## I79_012213 – Polyadenylate-binding protein 4 in Cricetulus griseus [G3HN77]

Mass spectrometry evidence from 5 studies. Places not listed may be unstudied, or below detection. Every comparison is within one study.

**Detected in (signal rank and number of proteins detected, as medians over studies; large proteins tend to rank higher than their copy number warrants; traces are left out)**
• CHO-K1GS cells [no. 510 of 4700 (1 study)]
• CHO-K1 cells [no. 630 of 3700 (4 studies, 240 to 730)]

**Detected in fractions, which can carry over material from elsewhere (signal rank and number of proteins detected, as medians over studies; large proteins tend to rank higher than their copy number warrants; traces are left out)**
• CHO cells, subcellular fractions pooled [no. 130 of 4600 (1 study)]